## Aldo_ket_red domain-containing protein (OsI_09450) in Oryza sativa [B8AEU9]

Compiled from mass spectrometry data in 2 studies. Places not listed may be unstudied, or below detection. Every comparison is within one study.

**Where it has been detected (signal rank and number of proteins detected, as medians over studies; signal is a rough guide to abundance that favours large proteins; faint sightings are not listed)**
* leaf — #3100 of 10000 (1 study)

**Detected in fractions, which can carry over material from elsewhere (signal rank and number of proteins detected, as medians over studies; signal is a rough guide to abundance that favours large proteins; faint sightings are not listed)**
* leaf sheath, plasma membrane — #410 of 1900 (1 study)
* leaf, plasma membrane — #490 of 2000 (1 study)